Uncharacterized protein (HNRNPH3) in Cavia porcellus

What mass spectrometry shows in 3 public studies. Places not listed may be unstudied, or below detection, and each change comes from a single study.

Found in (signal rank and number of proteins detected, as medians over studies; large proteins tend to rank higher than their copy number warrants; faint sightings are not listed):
  retina  rank 1300 of 6600 (1 study)
  cochlea  rank 740 of 1300 (1 study)
  choroid  rank 1800 of 6700 (1 study)
  sclera  rank 2200 of 6100 (1 study)

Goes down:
  aortic constriction plus isoproterenol heart failure vs sham control — left ventricle free wall of guinea pig hearts — 1.3× (n=4)